**Gabrb2 Gamma-aminobutyric acid receptor subunit beta-2 in Rattus norvegicus**

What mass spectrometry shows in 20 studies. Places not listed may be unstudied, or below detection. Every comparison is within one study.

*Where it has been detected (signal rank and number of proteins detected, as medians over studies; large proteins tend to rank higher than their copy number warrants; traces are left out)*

  cerebellum molecular layer	no. 1100 of 5100 (1 study)
  frontal cortex	no. 1600 of 5800 (2 studies, 1200 to 2000)
  brain	no. 1200 of 3100 (6 studies, 690 to 2100)
  hippocampus	no. 1600 of 5200 (6 studies, 840 to 2700)
  neocortex	no. 1300 of 3300 (1 study)
  lateral septum	no. 1600 of 3800 (1 study)
  cerebral cortex	no. 1700 of 3900 (1 study)
  cerebellar white matter	no. 2000 of 4900 (1 study)
  medial prefrontal cortex	no. 2100 of 4500 (1 study)
  medial amygdala	no. 3000 of 4500 (1 study)

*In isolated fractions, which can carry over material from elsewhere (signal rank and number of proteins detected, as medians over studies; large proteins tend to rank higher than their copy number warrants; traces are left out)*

  cortical neurons, cell surface	no. 200 of 830 (1 study)
  frontal cortex, synaptosomes	no. 760 of 6700 (1 study)

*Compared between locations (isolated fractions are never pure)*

  Rattus norvegicus; brain vs liver: quantified only in brain (n=3)